## CHLRE_16g653350v5 (UDP-3-O-acyl-N-acetylglucosamine deacetylase) in Chlamydomonas reinhardtii

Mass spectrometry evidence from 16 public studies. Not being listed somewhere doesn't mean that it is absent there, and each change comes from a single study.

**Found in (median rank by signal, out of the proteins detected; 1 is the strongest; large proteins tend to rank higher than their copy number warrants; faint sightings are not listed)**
* cultured cells — rank 930 of 2700 (14 studies, middle half 850 to 970)

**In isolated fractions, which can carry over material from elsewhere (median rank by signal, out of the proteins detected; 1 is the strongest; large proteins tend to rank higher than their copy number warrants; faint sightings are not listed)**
* cultured cells, extracellular vesicles — rank 390 of 1400 (1 study)
* cultured cells, membranes — rank 500 of 1800 (1 study)